S5 DRBM domain-containing protein (OsJ_13042) in Oryza sativa

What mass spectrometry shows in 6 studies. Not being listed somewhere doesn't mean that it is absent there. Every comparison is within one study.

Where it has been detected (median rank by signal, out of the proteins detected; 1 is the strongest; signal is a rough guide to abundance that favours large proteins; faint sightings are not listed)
  cultured cells; #64 of 1900 (1 study)
  seed; #440 of 6000 (1 study)
  leaf; #990 of 7800 (3 studies, 590 to 2800)

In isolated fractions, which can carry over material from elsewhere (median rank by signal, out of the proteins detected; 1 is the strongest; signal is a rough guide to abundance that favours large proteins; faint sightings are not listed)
  mature grain, starch granules; #180 of 1200 (1 study)
  leaf sheath, plasma membrane; #250 of 1900 (1 study)
  etiolated seedling, plasma membrane; #240 of 1500 (1 study)
  leaf, plasma membrane; #320 of 2000 (1 study)

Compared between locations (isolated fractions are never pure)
  Oryza sativa; seed vs leaf: 1.7x higher (n=3)